Title: Toxoplasma gondii Uncharacterized protein (TGGT1_221510)

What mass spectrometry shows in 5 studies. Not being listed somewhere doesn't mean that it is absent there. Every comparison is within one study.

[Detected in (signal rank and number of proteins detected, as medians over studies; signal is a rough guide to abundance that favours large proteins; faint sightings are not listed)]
- cultured cells; rank 880 of 2600 (1 study)
- tachyzoites; rank 1600 of 4400 (3 studies, 910 to 2000)

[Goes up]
- 1% oxygen vs 21% oxygen, in parasites with wild-type TgPRO, in Toxoplasma gondii tachyzoites (RH dKU80 background) complemented with TgPRO, grown in human fibroblasts and isolated: 1.4-fold (n=3)
- 1% oxygen vs 21% oxygen, in parasites with RNA-binding-deficient TgPRO mutant, in Toxoplasma gondii tachyzoites (RH dKU80 background) complemented with TgPRO, grown in human fibroblasts and isolated: 1.4-fold (n=3)